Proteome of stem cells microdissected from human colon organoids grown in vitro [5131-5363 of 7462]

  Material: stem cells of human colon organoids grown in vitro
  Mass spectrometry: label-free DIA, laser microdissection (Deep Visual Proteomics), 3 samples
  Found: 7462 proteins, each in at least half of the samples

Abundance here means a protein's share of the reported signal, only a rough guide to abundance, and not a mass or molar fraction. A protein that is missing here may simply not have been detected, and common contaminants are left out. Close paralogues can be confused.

  MED14 (Mediator of RNA polymerase II transcription subunit 14); 16 ppm
  SLC12A9 (Solute carrier family 12 member 9); 16 ppm
  HIRIP3 (HIRA-interacting protein 3); 16 ppm
  PIP4P1 (Type 1 phosphatidylinositol 4,5-bisphosphate 4-phosphatase); 16 ppm
  VARS2 (Valine--tRNA ligase, mitochondrial); 16 ppm
  TRMT61A (tRNA (adenine(58)-N(1))-methyltransferase catalytic subunit TRMT61A); 16 ppm
  RPAP1 (RNA polymerase II-associated protein 1); 16 ppm
  TENT4B (Terminal nucleotidyltransferase 4B); 16 ppm
  EIF4ENIF1 (Eukaryotic translation initiation factor 4E transporter); 16 ppm
  AURKA (Aurora kinase A); 16 ppm
  DPY19L1 (Isoform of Q2PZI1, Probable C-mannosyltransferase DPY19L1); 16 ppm
  MTMR12 (Myotubularin-related protein 12); 16 ppm
  DENND10 (DENN domain-containing protein 10); 16 ppm
  RYR3 (Ryanodine receptor 3); 16 ppm
  CASP7 (Caspase-7); 16 ppm
  DHX57 (Putative ATP-dependent RNA helicase DHX57); 16 ppm
  FAM13A (Protein FAM13A); 16 ppm
  IKBKG (NF-kappa-B essential modulator); 16 ppm
  TLE1 (Transducin-like enhancer protein 1); 16 ppm
  SEL1L3 (Protein sel-1 homolog 3); 16 ppm
  CDX1 (Homeobox protein CDX-1); 16 ppm
  ABI3 (ABI gene family member 3); 16 ppm, seen in 2 of 3
  RPP25L (Ribonuclease P protein subunit p25-like protein); 16 ppm
  SMPDL3B (Acid sphingomyelinase-like phosphodiesterase 3b); 16 ppm
  KCNQ1 (Potassium voltage-gated channel subfamily KQT member 1); 16 ppm
  FBXO7 (F-box only protein 7); 16 ppm
  SYVN1 (E3 ubiquitin-protein ligase synoviolin); 16 ppm
  TMT1A (Thiol S-methyltransferase TMT1A); 16 ppm
  KIN (DNA/RNA-binding protein KIN17); 16 ppm
  RINT1 (RAD50-interacting protein 1); 16 ppm
  RPP25 (Ribonuclease P protein subunit p25); 16 ppm
  PLBD1 (Phospholipase B-like 1); 16 ppm
  OTC (Ornithine transcarbamylase, mitochondrial); 16 ppm
  SP2 (Transcription factor Sp2); 16 ppm
  CHTF8 (Chromosome transmission fidelity protein 8 homolog); 16 ppm
  CDK18 (Cyclin-dependent kinase 18); 16 ppm
  COMMD4 (COMM domain-containing protein 4); 16 ppm
  MED12 (Mediator of RNA polymerase II transcription subunit 12); 16 ppm
  LIN52 (Protein lin-52 homolog); 16 ppm
  ZNHIT2 (Zinc finger HIT domain-containing protein 2); 16 ppm
  SEMA4G (Semaphorin-4G); 16 ppm
  CCNT1 (Cyclin-T1); 16 ppm
  C2orf69 (Mitochondrial protein C2orf69); 16 ppm
  MACO1 (Macoilin); 16 ppm
  MRPL35 (Large ribosomal subunit protein bL35m); 16 ppm
  HACL1 (2-hydroxyacyl-CoA lyase 1); 16 ppm
  UBQLN2 (Ubiquilin-2); 16 ppm
  RABAC1 (Prenylated Rab acceptor protein 1); 16 ppm
  DMAC2L (ATP synthase subunit s, mitochondrial); 16 ppm
  ARMC6 (Armadillo repeat-containing protein 6); 16 ppm
  PLCB2 (1-phosphatidylinositol 4,5-bisphosphate phosphodiesterase beta-2); 16 ppm
  FSIP2 (Fibrous sheath-interacting protein 2); 16 ppm
  ATF7 (Cyclic AMP-dependent transcription factor ATF-7); 16 ppm
  PXMP2 (Peroxisomal membrane protein 2); 16 ppm
  PRSS8 (Prostasin); 16 ppm
  TBC1D8B (TBC1 domain family member 8B); 16 ppm
  FILIP1L (Filamin A-interacting protein 1-like); 16 ppm
  NSRP1 (Nuclear speckle splicing regulatory protein 1); 16 ppm
  PCMTD1 (Protein-L-isoaspartate O-methyltransferase domain-containing protein 1); 16 ppm
  GNB1L (Guanine nucleotide-binding protein subunit beta-like protein 1); 16 ppm
  RERE (Arginine-glutamic acid dipeptide repeats protein); 16 ppm
  TTI1 (TELO2-interacting protein 1 homolog); 16 ppm
  RAPGEF6 (Rap guanine nucleotide exchange factor 6); 16 ppm
  CMC2 (COX assembly mitochondrial protein 2 homolog); 16 ppm
  PCGF2 (Polycomb group RING finger protein 2); 16 ppm
  UNC13B (Protein unc-13 homolog B); 16 ppm
  YOD1 (Ubiquitin thioesterase OTU1); 16 ppm
  DACH1 (Dachshund homolog 1); 16 ppm
  GMEB1 (Glucocorticoid modulatory element-binding protein 1); 16 ppm
  COMMD1 (COMM domain-containing protein 1); 16 ppm
  DNAJB2 (DnaJ homolog subfamily B member 2); 16 ppm
  PDZK1 (Na(+)/H(+) exchange regulatory cofactor NHE-RF3); 16 ppm
  SRCAP (Helicase SRCAP); 16 ppm
  MRPL42 (Large ribosomal subunit protein mL42); 16 ppm
  SUZ12 (Polycomb protein SUZ12); 16 ppm
  BOLA3 (BolA-like protein 3); 16 ppm
  MED29 (Mediator of RNA polymerase II transcription subunit 29); 16 ppm
  SSU72 (RNA polymerase II subunit A C-terminal domain phosphatase SSU72); 16 ppm
  CABLES1 (CDK5 and ABL1 enzyme substrate 1); 16 ppm
  FOXP4 (Forkhead box protein P4); 16 ppm
  NSMCE3 (Non-structural maintenance of chromosomes element 3 homolog); 16 ppm
  INSR (Insulin receptor); 16 ppm
  SLC35E1 (Solute carrier family 35 member E1); 16 ppm
  GGT7 (Glutathione hydrolase 7); 16 ppm
  HMG20B (SWI/SNF-related matrix-associated actin-dependent regulator of chromatin subfamily E member 1-related); 16 ppm
  LIG4 (DNA ligase 4); 16 ppm
  SLC29A1 (Equilibrative nucleoside transporter 1); 16 ppm
  ZFHX3 (Zinc finger homeobox protein 3); 16 ppm
  MLXIP (MLX-interacting protein); 16 ppm
  NR2C2AP (Nuclear receptor 2C2-associated protein); 16 ppm
  CTDSP1 (Carboxy-terminal domain RNA polymerase II polypeptide A small phosphatase 1); 16 ppm
  COQ7 (NADPH-dependent 3-demethoxyubiquinone 3-hydroxylase, mitochondrial); 16 ppm
  MICAL2 ([F-actin]-monooxygenase MICAL2); 16 ppm
  FLVCR1 (Choline/ethanolamine transporter FLVCR1); 16 ppm
  CBL (E3 ubiquitin-protein ligase CBL); 16 ppm
  ING2 (Inhibitor of growth protein 2); 16 ppm
  PLD1 (Phospholipase D1); 16 ppm
  OAS1 (2'-5'-oligoadenylate synthase 1); 16 ppm
  MICALL2 (MICAL-like protein 2); 16 ppm
  ZCCHC9 (Zinc finger CCHC domain-containing protein 9); 16 ppm
  NDUFAF7 (Protein arginine methyltransferase NDUFAF7, mitochondrial); 16 ppm
  CTSS (Cathepsin S); 16 ppm
  JMJD6 (Bifunctional arginine demethylase and lysyl-hydroxylase JMJD6); 16 ppm
  CAPS (Calcyphosin); 16 ppm
  URB2 (Unhealthy ribosome biogenesis protein 2 homolog); 16 ppm
  SSNA1 (Microtubule nucleation factor SSNA1); 16 ppm
  C5orf22 (UPF0489 protein C5orf22); 16 ppm, seen in 2 of 3
  Mgu (Uroporphyrinogen-III synthase); 16 ppm
  TARBP1 (tRNA (guanosine(18)-2'-O)-methyltransferase TARBP1); 16 ppm
  NOX1 (NADPH oxidase 1); 16 ppm
  GLA (Alpha-galactosidase A); 16 ppm
  INPP5D (Phosphatidylinositol 3,4,5-trisphosphate 5-phosphatase 1); 16 ppm, seen in 2 of 3
  CC2D1B (Coiled-coil and C2 domain-containing protein 1B); 16 ppm
  TMEM201 (Transmembrane protein 201); 16 ppm
  GALNT10 (Polypeptide N-acetylgalactosaminyltransferase 10); 16 ppm
  SULT1A3/SULT1A4 (Sulfotransferase 1A3); 16 ppm
  TUBAL3 (Tubulin alpha chain-like 3); 16 ppm
  CCDC59 (Thyroid transcription factor 1-associated protein 26); 16 ppm
  SEPTIN4 (Septin-4); 16 ppm
  MTMR1 (Phosphatidylinositol-3-phosphate phosphatase MTMR1); 16 ppm
  MED1 (Mediator of RNA polymerase II transcription subunit 1); 16 ppm
  GM2A (Ganglioside GM2 activator); 16 ppm
  USP13 (Ubiquitin carboxyl-terminal hydrolase 13); 16 ppm
  TRAPPC13 (Trafficking protein particle complex subunit 13); 16 ppm
  PHF10 (PHD finger protein 10); 16 ppm
  NCCRP1 (F-box only protein 50); 16 ppm
  ARK2N (Protein ARK2N); 16 ppm
  OSGEPL1 (tRNA N6-adenosine threonylcarbamoyltransferase, mitochondrial); 16 ppm
  IFT27 (Intraflagellar transport protein 27 homolog); 16 ppm
  NHSL1 (NHS-like protein 1); 16 ppm
  CIC (Protein capicua homolog); 16 ppm
  PPFIBP1 (Liprin-beta-1); 16 ppm
  CWF19L2 (CWF19-like protein 2); 16 ppm
  PRUNE1 (Exopolyphosphatase PRUNE1); 16 ppm
  BRMS1 (Breast cancer metastasis-suppressor 1); 16 ppm
  UBE2J1 (Ubiquitin-conjugating enzyme E2 J1); 16 ppm
  HAUS5 (HAUS augmin-like complex subunit 5); 16 ppm
  TMEM115 (Transmembrane protein 115); 16 ppm
  RCCD1 (RCC1 domain-containing protein 1); 16 ppm
  EEPD1 (Endonuclease/exonuclease/phosphatase family domain-containing protein 1); 15 ppm
  FAM177A1 (Protein FAM177A1); 15 ppm
  SERPINB9 (Serpin B9); 15 ppm
  FARP2 (FERM, ARHGEF and pleckstrin domain-containing protein 2); 15 ppm
  TRMT2A (tRNA (uracil-5-)-methyltransferase homolog A); 15 ppm
  SCG2 (Secretogranin-2); 15 ppm
  CAMSAP1 (Calmodulin-regulated spectrin-associated protein 1); 15 ppm
  MTMR6 (Phosphatidylinositol-3,5-bisphosphate 3-phosphatase MTMR6); 15 ppm
  SGK2 (Serine/threonine-protein kinase Sgk2); 15 ppm
  SAMD4B (Protein Smaug homolog 2); 15 ppm
  FARS2 (Phenylalanine--tRNA ligase, mitochondrial); 15 ppm
  PLEKHA2 (Pleckstrin homology domain-containing family A member 2); 15 ppm
  RIPK2 (Receptor-interacting serine/threonine-protein kinase 2); 15 ppm
  OTULIN (Ubiquitin thioesterase otulin); 15 ppm
  ORC5 (Origin recognition complex subunit 5); 15 ppm
  CCDC137 (Coiled-coil domain-containing protein 137); 15 ppm
  SLC33A1 (Acetyl-coenzyme A transporter 1); 15 ppm
  TMEM259 (Membralin); 15 ppm
  TAF6L (TAF6-like RNA polymerase II p300/CBP-associated factor-associated factor 65 kDa subunit 6L); 15 ppm
  MTHFS (5-formyltetrahydrofolate cyclo-ligase); 15 ppm
  AKAP12 (A-kinase anchor protein 12); 15 ppm
  MLST8 (Target of rapamycin complex subunit LST8); 15 ppm
  UBE2B (Ubiquitin-conjugating enzyme E2 B); 15 ppm
  RAB4B (Ras-related protein Rab-4B); 15 ppm
  CENPB (Major centromere autoantigen B); 15 ppm
  THUMPD3 (tRNA (guanine(6)-N(2))-methyltransferase THUMP3); 15 ppm
  MAX (Protein max); 15 ppm
  MED19 (Mediator of RNA polymerase II transcription subunit 19); 15 ppm
  ANO9 (Anoctamin-9); 15 ppm
  ARID5B (AT-rich interactive domain-containing protein 5B); 15 ppm
  DPT (Dermatopontin); 15 ppm
  PRR4 (Isoform of P02810, Proline-rich protein 4); 15 ppm
  STXBP5 (Syntaxin-binding protein 5); 15 ppm
  SUDS3 (Sin3 histone deacetylase corepressor complex component SDS3); 15 ppm
  ZFP36L2 (mRNA decay activator protein ZFP36L2); 15 ppm
  CBLC (E3 ubiquitin-protein ligase CBL-C); 15 ppm
  MSLN (Mesothelin); 15 ppm
  FUCA2 (Plasma alpha-L-fucosidase); 15 ppm
  GUK1 (Guanylate kinase); 15 ppm
  TJAP1 (Tight junction-associated protein 1); 15 ppm
  SLC39A6 (Zinc transporter ZIP6); 15 ppm
  TSC2 (Tuberin); 15 ppm
  MAGED1 (Melanoma-associated antigen D1); 15 ppm
  PIP4K2A (Phosphatidylinositol 5-phosphate 4-kinase type-2 alpha); 15 ppm
  LAMC2 (Laminin subunit gamma-2); 15 ppm
  MAGI3 (Membrane-associated guanylate kinase, WW and PDZ domain-containing protein 3); 15 ppm
  PHF3 (PHD finger protein 3); 15 ppm
  NAA30 (N-alpha-acetyltransferase 30); 15 ppm
  BORCS5 (BLOC-1-related complex subunit 5); 15 ppm
  SHKBP1 (SH3KBP1-binding protein 1); 15 ppm
  TPPP3 (Tubulin polymerization-promoting protein family member 3); 15 ppm
  AAMP (Angio-associated migratory cell protein); 15 ppm
  PDSS1 (All trans-polyprenyl-diphosphate synthase PDSS1); 15 ppm
  RIN1 (Ras and Rab interactor 1); 15 ppm
  PINX1 (PIN2/TERF1-interacting telomerase inhibitor 1); 15 ppm
  AVEN (Cell death regulator Aven); 15 ppm
  CDC20 (Cell division cycle protein 20 homolog); 15 ppm
  POLR2G (DNA-directed RNA polymerase II subunit RPB7); 15 ppm
  LDLR (Low-density lipoprotein receptor); 15 ppm
  NSD2 (Histone-lysine N-methyltransferase NSD2); 15 ppm
  SP6 (Transcription factor Sp6); 15 ppm, seen in 2 of 3
  REEP4 (Receptor expression-enhancing protein 4); 15 ppm
  CLCN2 (Chloride channel protein 2); 15 ppm
  FXN (Frataxin, mitochondrial); 15 ppm
  SMG1 (Serine/threonine-protein kinase SMG1); 15 ppm
  GDAP1 (Ganglioside-induced differentiation-associated protein 1); 15 ppm
  ARMCX3 (Armadillo repeat-containing X-linked protein 3); 15 ppm
  KCTD5 (BTB/POZ domain-containing protein KCTD5); 15 ppm
  MARCHF5 (E3 ubiquitin-protein ligase MARCHF5); 15 ppm
  GPC4 (Glypican-4); 15 ppm
  TSEN54 (tRNA-splicing endonuclease subunit Sen54); 15 ppm
  BDP1 (Transcription factor TFIIIB component B'' homolog); 15 ppm
  PDZD11 (PDZ domain-containing protein 11); 15 ppm
  CRYM (Ketimine reductase mu-crystallin); 15 ppm
  BEND3 (BEN domain-containing protein 3); 15 ppm
  CAMK1 (Calcium/calmodulin-dependent protein kinase type 1); 15 ppm
  CYRIA (CYFIP-related Rac1 interactor A); 15 ppm
  ACSM4 (Acyl-coenzyme A synthetase ACSM4, mitochondrial); 15 ppm
  RPP38 (Ribonuclease P protein subunit p38); 15 ppm
  ABCB1 (ATP-dependent translocase ABCB1); 15 ppm
  C6orf132 (Uncharacterized protein C6orf132); 15 ppm
  NUDT1 (Oxidized purine nucleoside triphosphate hydrolase); 15 ppm
  AAGAB (Alpha- and gamma-adaptin-binding protein p34); 15 ppm
  ANAPC5 (Anaphase-promoting complex subunit 5); 15 ppm
  MUC4 (Mucin-4); 15 ppm, seen in 2 of 3
  NHEJ1 (Non-homologous end-joining factor 1); 15 ppm
  CEP43 (Centrosomal protein 43); 15 ppm
  FAR2 (Fatty acyl-CoA reductase 2); 15 ppm
  PLPP6 (Polyisoprenoid diphosphate/phosphate phosphohydrolase PLPP6); 15 ppm
  C17orf75 (Protein Njmu-R1); 15 ppm
  ZNF511 (Zinc finger protein 511); 15 ppm
  KIF21A (Kinesin-like protein KIF21A); 15 ppm
  WDR83 (WD repeat domain-containing protein 83); 15 ppm
  ZNF143 (Zinc finger protein 143); 15 ppm